**Bos taurus VARS (Valine--tRNA ligase)**

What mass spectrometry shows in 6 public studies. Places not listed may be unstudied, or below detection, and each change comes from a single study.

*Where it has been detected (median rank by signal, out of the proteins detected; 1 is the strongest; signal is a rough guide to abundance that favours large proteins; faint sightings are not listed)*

MDBK cells  #370 of 3100 (1 study)
MDBK cells (Bos taurus with Caprine alphaherpesvirus 1)  #390 of 3100 (1 study)
peripheral blood lymphocytes  #590 of 1900 (1 study)
oocytes  #400 of 840 (1 study)
anterior pituitary  #920 of 3800 (1 study)
testis  #1800 of 4400 (1 study)
cumulus cells  #1200 of 2100 (1 study)